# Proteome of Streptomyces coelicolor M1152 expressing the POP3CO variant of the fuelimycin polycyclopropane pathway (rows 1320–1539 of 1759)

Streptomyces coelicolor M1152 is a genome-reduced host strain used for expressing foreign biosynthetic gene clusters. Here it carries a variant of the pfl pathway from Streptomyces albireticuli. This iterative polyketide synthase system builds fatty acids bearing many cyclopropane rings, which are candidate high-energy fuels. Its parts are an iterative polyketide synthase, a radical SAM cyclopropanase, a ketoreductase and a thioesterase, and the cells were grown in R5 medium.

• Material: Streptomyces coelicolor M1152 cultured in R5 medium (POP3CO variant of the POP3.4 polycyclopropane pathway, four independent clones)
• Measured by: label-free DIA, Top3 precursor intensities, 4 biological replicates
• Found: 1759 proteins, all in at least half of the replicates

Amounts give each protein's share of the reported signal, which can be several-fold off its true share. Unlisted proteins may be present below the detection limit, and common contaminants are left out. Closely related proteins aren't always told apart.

| rank | gene name | description | share (ppm) | detected in |
| --- | --- | --- | --- | --- |
| 1320 | SCO6041 | Putative protoporphyrinogen oxidase | 52 | 4/4 |
| 1321 | SCO2373 | Tetracenomycin C efflux protein | 51 | 4/4 |
| 1322 | SCO4128 | Putative membrane protein | 51 | 4/4 |
| 1323 | SCO0939 | Putative hydrolase | 51 | 4/4 |
| 1324 | SCO4754 | Putative transcriptional regulator | 51 | 4/4 |
| 1325 | aroQ | 3-dehydroquinate dehydratase | 51 | 4/4 |
| 1326 | hrdD | RNA polymerase principal sigma factor HrdD | 51 | 4/4 |
| 1327 | SCO3398 | Dihydropteroate synthase | 51 | 4/4 |
| 1328 | SCO0217 | Nitrate reductase beta chain NarH2 | 51 | 2/4 |
| 1329 | cpdA | 3',5'-cyclic adenosine monophosphate phosphodiesterase CpdA | 50 | 4/4 |
| 1330 | SCO4417 | Putative acetyltransferase | 50 | 3/4 |
| 1331 | SCO4812 | Putative integral membrane protein | 50 | 4/4 |
| 1332 | SCO1597 | Putative rRNA methylase | 50 | 4/4 |
| 1333 | SCO3193 | Uncharacterized protein | 50 | 4/4 |
| 1334 | dasR | HTH-type transcriptional repressor DasR | 50 | 4/4 |
| 1335 | SCO4571 | NuoJ, NADH dehydrogenase subunit | 49 | 2/4 |
| 1336 | SCO2370 | Uncharacterized protein | 49 | 3/4 |
| 1337 | SCO4231 | Putative lipoprotein | 49 | 3/4 |
| 1338 | SCO0441 | UPF0271 protein SCO0441 | 49 | 4/4 |
| 1339 | SCO3351 | DNA repair protein radA | 49 | 4/4 |
| 1340 | SCO5362 | Uncharacterized protein | 49 | 4/4 |
| 1341 | rbsA2 | Ribose import ATP-binding protein RbsA 2 | 49 | 3/4 |
| 1342 | SCO6211 | Uricase | 48 | 4/4 |
| 1343 | SCO6196 | Putative long-chain-fatty-acid-CoA ligase | 48 | 4/4 |
| 1344 | SCO5172 | Putative hydrolase | 48 | 3/4 |
| 1345 | SCO6759 | Putative phytoene synthase | 48 | 4/4 |
| 1346 | SCO1183 | Uncharacterized protein | 47 | 4/4 |
| 1347 | SCO5677 | Putative ATP/GTP binding protein | 47 | 4/4 |
| 1348 | SCO6206 | Putative hydroxypyruvate isomerase | 47 | 3/4 |
| 1349 | SCO6068 | Uncharacterized protein | 47 | 4/4 |
| 1350 | SCO4764 | Putative dehydrogenase | 47 | 4/4 |
| 1351 | SCO1024 | Uncharacterized protein | 47 | 4/4 |
| 1352 | SCO4388 | Putative citrate synthase | 47 | 3/4 |
| 1353 | SCO2122 | Uncharacterized protein | 47 | 4/4 |
| 1354 | SCO4992 | Uncharacterized protein | 47 | 4/4 |
| 1355 | sdaA | L-serine dehydratase | 46 | 2/4 |
| 1356 | dnaA | Chromosomal replication initiator protein DnaA | 46 | 4/4 |
| 1357 | SCO6762 | Putative phytoene dehydrogenase | 46 | 4/4 |
| 1358 | SCO3322 | Putative membrane protein | 45 | 4/4 |
| 1359 | xyoA | Probable xylitol oxidase | 45 | 4/4 |
| 1360 | SCO5844 | Uncharacterized protein | 45 | 3/4 |
| 1361 | SCO2238 | NAD(+) synthase (Glutamine-hydrolysing) | 45 | 4/4 |
| 1362 | rnhA | Ribonuclease HI | 45 | 4/4 |
| 1363 | SCO6242 | Uncharacterized protein | 45 | 3/4 |
| 1364 | SCO5874 | Putative membrane protein | 45 | 3/4 |
| 1365 | nhaA3 | Na(+)/H(+) antiporter NhaA 3 | 45 | 4/4 |
| 1366 | SCO5857 | FAD-dependent oxidoreductase | 45 | 4/4 |
| 1367 | SCO4288 | Trehalose 6-phosphate phosphatase | 45 | 4/4 |
| 1368 | SCO3138 | Galactose-1-phosphate uridylyltransferase | 44 | 4/4 |
| 1369 | SCO3652 | Putative membrane protein | 44 | 4/4 |
| 1370 | arsI | Anti-sigma factor antagonist | 44 | 4/4 |
| 1371 | SCO5842 | Uncharacterized protein | 44 | 3/4 |
| 1372 | SCO1156 | Uncharacterized protein | 44 | 4/4 |
| 1373 | ribBA | Riboflavin biosynthesis protein RibBA | 44 | 4/4 |
| 1374 | SCO4173 | Uncharacterized protein | 44 | 4/4 |
| 1375 | SCO4857 | Putative succinate dehydrogenase membrane subunit | 43 | 3/4 |
| 1376 | SCO1623 | Uncharacterized protein | 43 | 3/4 |
| 1377 | SCO3367 | Putative tetR-family regulator | 43 | 3/4 |
| 1378 | ung1 | Uracil-DNA glycosylase 1 | 43 | 4/4 |
| 1379 | trxC | Putative thioredoxin-2 | 43 | 4/4 |
| 1380 | SCO5114 | BldKC, putative ABC transport system integral membrane protein | 43 | 4/4 |
| 1381 | SCO2661 | Putative sugar hydrolase | 43 | 4/4 |
| 1382 | SCO2362 | Uncharacterized protein | 42 | 4/4 |
| 1383 | SCO1181 | Uncharacterized protein | 42 | 4/4 |
| 1384 | SCO5196 | Uncharacterized protein | 42 | 3/4 |
| 1385 | SCO1358 | Putative LysR-family transcriptional regulator | 42 | 3/4 |
| 1386 | SCO4113 | Uncharacterized protein | 42 | 4/4 |
| 1387 | SCO5460 | Putative AbaA-like regulatory protein | 42 | 3/4 |
| 1388 | SCO4152 | Putative secreted 5'-nucleotidase | 42 | 3/4 |
| 1389 | SCO4548 | Putative integral membrane protein | 42 | 4/4 |
| 1390 | SCO4780 | Putative aldehyde dehydrogenase | 42 | 3/4 |
| 1391 | SCO2825 | Putative amidase | 42 | 2/4 |
| 1392 | SCO6643 | Uncharacterized protein | 42 | 2/4 |
| 1393 | SCO2152 | Putative response regulator | 42 | 4/4 |
| 1394 | SCO3282 | Putative precorrin-8X methylmutase | 42 | 4/4 |
| 1395 | SCO2257 | Probable ABC transporter, ATP-binding component | 42 | 2/4 |
| 1396 | SCO1039 | Putative ROK family regulatory protein | 41 | 4/4 |
| 1397 | SCO4453 | Uncharacterized protein | 41 | 4/4 |
| 1398 | SCO3048 | Putative membrane protein | 41 | 4/4 |
| 1399 | SCO2570 | Putative secreted protein | 41 | 3/4 |
| 1400 | SCO5590 | Uncharacterized protein | 41 | 4/4 |
| 1401 | SCO3914 | Putative transcriptional regulator | 41 | 3/4 |
| 1402 | SCO2228 | Alpha-glucosidase | 41 | 3/4 |
| 1403 | SCO1569 | Putative oxidoreductase | 41 | 4/4 |
| 1404 | SCO5567 | Putative DNA methylase | 41 | 4/4 |
| 1405 | SCO4294 | Uncharacterized protein | 41 | 4/4 |
| 1406 | SCO3389 | Putative two component system response regulator | 41 | 4/4 |
| 1407 | SCO5738 | Uncharacterized zinc protease SCO5738 | 41 | 3/4 |
| 1408 | SCO5291 | Uncharacterized protein | 41 | 3/4 |
| 1409 | SCO4765 | Uncharacterized protein | 41 | 3/4 |
| 1410 | SCO6978 | Putative carbohydrate kinase | 40 | 3/4 |
| 1411 | nadK2 | NAD kinase 2 | 40 | 3/4 |
| 1412 | SCO6632 | Uncharacterized protein | 40 | 4/4 |
| 1413 | SCO0469 | Alkyl hydroperoxide reductase AhpD | 40 | 4/4 |
| 1414 | SCO2910 | Putative cysteine synthase | 40 | 3/4 |
| 1415 | SCO4566 | NuoE, NADH dehydrogenase subunit | 40 | 3/4 |
| 1416 | SCO4190 | Putative GntR-family transcriptional regulator | 40 | 4/4 |
| 1417 | SCO6637 | Uncharacterized protein | 40 | 4/4 |
| 1418 | SCO2553 | Putative oxidoreductase | 40 | 3/4 |
| 1419 | SCO1228 | Putative acyltransferase | 40 | 3/4 |
| 1420 | SCO2012 | Putative branched chain amino acid transport ATP-binding protein | 40 | 4/4 |
| 1421 | SCO4750 | Uncharacterized protein | 40 | 4/4 |
| 1422 | SCO1262 | Putative gntR-family transcriptional regulator | 40 | 4/4 |
| 1423 | hup2 | DNA-binding protein HU 2 | 39 | 4/4 |
| 1424 | SCO5512 | Acetolactate synthase | 39 | 4/4 |
| 1425 | SCO1404 | Uncharacterized protein | 39 | 4/4 |
| 1426 | SCO7572 | Putative oxidoreductase | 39 | 4/4 |
| 1427 | hemC2 | Porphobilinogen deaminase 2 | 39 | 4/4 |
| 1428 | SCO7606 | Putative amino acid binding protein | 39 | 4/4 |
| 1429 | SCO2794 | LacI-family transcriptional regulatory protein | 39 | 4/4 |
| 1430 | SCO6407 | Putative gamma-glutamyltranspeptidase (Putative secreted protein) | 39 | 4/4 |
| 1431 | SCO0857 | Putative TetR-family regulator | 39 | 4/4 |
| 1432 | SCO2106 | Putative oxidoreductase | 39 | 4/4 |
| 1433 | SCO1957 | Putative fructokinase | 39 | 4/4 |
| 1434 | SCO6687 | Putative DNA-binding protein | 39 | 4/4 |
| 1435 | SCO3839 | Uncharacterized protein | 38 | 4/4 |
| 1436 | SCO4776 | Putative serine/threonine protein kinase | 38 | 4/4 |
| 1437 | SCO2843 | Putative N-acetylglucosamine-6-phosphate deacetylase | 38 | 4/4 |
| 1438 | SCO3791 | Uncharacterized protein | 38 | 4/4 |
| 1439 | SCO5864 | Uncharacterized protein | 38 | 4/4 |
| 1440 | SCO1636 | Uncharacterized protein | 38 | 3/4 |
| 1441 | SCO0767 | Uncharacterized protein | 38 | 4/4 |
| 1442 | gmk | Guanylate kinase | 37 | 3/4 |
| 1443 | SCO3050 | Uncharacterized protein | 37 | 3/4 |
| 1444 | SCO7298 | Putative thioredoxin reductase | 37 | 4/4 |
| 1445 | SCO6776 | Uncharacterized protein | 37 | 3/4 |
| 1446 | SCO7588 | Putative oxidoreductase | 37 | 4/4 |
| 1447 | SCO5550 | Putative transcriptional regulator | 37 | 4/4 |
| 1448 | SCO0846 | Uncharacterized protein | 37 | 4/4 |
| 1449 | SCO6090 | Putative antibiotic resistance macrolide glycosyltransferase | 37 | 4/4 |
| 1450 | SCO3146 | Putative secreted protein | 36 | 4/4 |
| 1451 | SCO0526 | Possible oxidoreductase | 36 | 4/4 |
| 1452 | SCO1624 | Putative acetyltransferase | 36 | 4/4 |
| 1453 | SCO3015 | Putative integral membrane protein | 36 | 4/4 |
| 1454 | SCO3337 | Pyrroline-5-carboxylate reductase | 36 | 3/4 |
| 1455 | SCO6300 | Beta-N-acetylhexosaminidase | 36 | 3/4 |
| 1456 | SCO5336 | Putative mutT-like protein | 35 | 3/4 |
| 1457 | SCO4688 | Uncharacterized protein | 35 | 4/4 |
| 1458 | SCO3662 | Uncharacterized protein | 35 | 4/4 |
| 1459 | SCO0735 | Putative oxidoreductase | 35 | 3/4 |
| 1460 | SCO4961 | Putative marR-family transcriptional regulator | 35 | 4/4 |
| 1461 | SCO2116 | Putative secreted protein | 35 | 4/4 |
| 1462 | SCO4488 | Putative serine/threonine protein kinase | 35 | 4/4 |
| 1463 | SCO4092 | ATP-dependent helicase | 34 | 4/4 |
| 1464 | SCO0748 | Putative hydrolase | 34 | 4/4 |
| 1465 | SCO6411 | Putative hydrolase | 34 | 3/4 |
| 1466 | SCO2117 | Putative anthranilate synthase | 34 | 4/4 |
| 1467 | SCO2164 | Putative integral membrane efflux protein | 34 | 4/4 |
| 1468 | SCO2665 | Uncharacterized protein | 34 | 4/4 |
| 1469 | SCO5022 | Putative lipoprotein | 34 | 4/4 |
| 1470 | SCO4364 | Uncharacterized protein | 34 | 4/4 |
| 1471 | SCO0928 | Uncharacterized protein | 34 | 4/4 |
| 1472 | SCO1162 | Putative methyltransferase | 34 | 3/4 |
| 1473 | SCO6165 | Uncharacterized protein | 34 | 4/4 |
| 1474 | SCO5214 | Uncharacterized protein | 33 | 4/4 |
| 1475 | SCO2913 | Uncharacterized protein | 33 | 3/4 |
| 1476 | SCO2447 | Uncharacterized protein | 33 | 4/4 |
| 1477 | SCO3001 | Uncharacterized protein | 33 | 4/4 |
| 1478 | SCO1038 | Uncharacterized protein | 33 | 4/4 |
| 1479 | SCO3761 | Uncharacterized protein | 33 | 4/4 |
| 1480 | SCO7753 | Uncharacterized protein | 32 | 4/4 |
| 1481 | leuC | 3-isopropylmalate dehydratase large subunit | 32 | 4/4 |
| 1482 | SCO2401 | Putative dehydratase | 32 | 3/4 |
| 1483 | SCO5414 | Putative membrane protein | 32 | 4/4 |
| 1484 | SCO4290 | Putative possible trehalose-phosphate synthase | 32 | 3/4 |
| 1485 | SCO5458 | Putative lipoprotein | 32 | 2/4 |
| 1486 | SCO0512 | Putative regulatory protein | 31 | 3/4 |
| 1487 | SCO4013 | Putative secreted penicillin-binding protein | 31 | 3/4 |
| 1488 | SCO1671 | Uncharacterized protein | 31 | 4/4 |
| 1489 | SCO1566 | Putative acyltransferase | 31 | 3/4 |
| 1490 | SCO1422 | Putative membrane protein | 31 | 4/4 |
| 1491 | SCO1414 | Putative ankyrin-like protein | 31 | 4/4 |
| 1492 | SCO0780 | Putative zinc-binding oxidoreductase | 31 | 3/4 |
| 1493 | SCO6639 | Putative ATP/GTP binding protein | 31 | 3/4 |
| 1494 | SCO5866 | Putative membrane protein | 31 | 3/4 |
| 1495 | pdxH | Pyridoxine/pyridoxamine 5'-phosphate oxidase | 31 | 4/4 |
| 1496 | SCO7098 | Uncharacterized protein | 31 | 2/4 |
| 1497 | SCO6019 | Uncharacterized protein | 31 | 4/4 |
| 1498 | SCO4009 | Putative bifunctional protein (Histidine kinase and regulator) | 31 | 4/4 |
| 1499 | SCO5549 | Putative hydrolase | 31 | 3/4 |
| 1500 | SCO7629 | Probable starvation sensing protein | 30 | 3/4 |
| 1501 | SCO0795 | Uncharacterized protein | 30 | 4/4 |
| 1502 | SCO1345 | Putative 3-oxoacyl-[acyl-carrier protein] reductase | 30 | 4/4 |
| 1503 | SCO2397 | Putative oxidoreductase | 30 | 4/4 |
| 1504 | SCO5201 | MoaE-like protein | 30 | 3/4 |
| 1505 | SCO5223 | Epi-isozizaene 5-monooxygenase/(E)-beta-farnesene synthase | 30 | 3/4 |
| 1506 | SCO2671 | Putative globin | 30 | 4/4 |
| 1507 | SCO2497 | Uncharacterized protein | 30 | 3/4 |
| 1508 | SCO6770 | Putative DNA-binding protein | 30 | 4/4 |
| 1509 | SCO3333 | Putative hydrolase | 30 | 3/4 |
| 1510 | SCO2449 | Uncharacterized protein | 30 | 4/4 |
| 1511 | SCO0957 | Putative oxidoreductase | 29 | 3/4 |
| 1512 | nuoD1 | NADH-quinone oxidoreductase subunit D 1 | 29 | 4/4 |
| 1513 | SCO3325 | Uncharacterized protein | 29 | 4/4 |
| 1514 | SCO5239 | Histidine kinase | 29 | 4/4 |
| 1515 | SCO1145 | Putative marR-family regulator | 29 | 4/4 |
| 1516 | SCO2780 | Putative secreted protein | 29 | 3/4 |
| 1517 | SCO1842 | Uncharacterized protein | 29 | 2/4 |
| 1518 | SCO4330 | Uncharacterized protein | 28 | 4/4 |
| 1519 | SCO3094 | Uncharacterized protein | 28 | 4/4 |
| 1520 | SCO4952 | Putative tetR-family transcriptional regulator | 28 | 4/4 |
| 1521 | SCO5040 | Uncharacterized protein | 28 | 4/4 |
| 1522 | SCO1198 | Putative acyl-CoA dehydrogenase | 28 | 4/4 |
| 1523 | SCO3384 | Uncharacterized protein | 28 | 4/4 |
| 1524 | SCO0687 | Probable oxidoreductase | 27 | 4/4 |
| 1525 | SCO1526 | Putative acyltransferase | 27 | 4/4 |
| 1526 | SCO5566 | Putative ATP-dependent DNA helicase | 27 | 4/4 |
| 1527 | SCO3573 | Uncharacterized protein | 27 | 4/4 |
| 1528 | SCO1765 | Uncharacterized protein | 27 | 4/4 |
| 1529 | SCO5735 | Putative integral membrane protein | 27 | 4/4 |
| 1530 | SCO1951 | Putative gluconeogenesis factor | 27 | 4/4 |
| 1531 | SCO3340 | Uncharacterized protein | 27 | 4/4 |
| 1532 | SCO5982 | Putative regulator | 27 | 3/4 |
| 1533 | SCO2975 | Uncharacterized protein | 27 | 4/4 |
| 1534 | SCO2299 | Putative bifunctional protein (Ribonuclease H/phosphoglycerate mutase) | 27 | 4/4 |
| 1535 | SCO1013 | Putative mut-like protein | 27 | 4/4 |
| 1536 | SCO4976 | Uncharacterized protein | 27 | 4/4 |
| 1537 | SCO1155 | Uncharacterized protein | 27 | 4/4 |
| 1538 | SCO6731 | Putative thiolase | 26 | 3/4 |
| 1539 | SCO2279 | Uncharacterized protein | 26 | 4/4 |